Ig heavy chain V region 914 (P18527), Mus musculus

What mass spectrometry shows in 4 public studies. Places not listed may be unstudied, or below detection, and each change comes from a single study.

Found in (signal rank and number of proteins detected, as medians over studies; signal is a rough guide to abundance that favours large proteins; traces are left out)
- urine [rank 1000 of 2000 (1 study)]
- rectus femoris muscle [rank 1600 of 2700 (1 study)]
- kidney glomerulus [rank 4500 of 8800 (1 study)]

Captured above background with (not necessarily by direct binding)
- anti-TPR IP vs control rabbit serum IP — immunoprecipitates from wild-type E16.5 foetal testes of mice — 2.5-fold (n=3)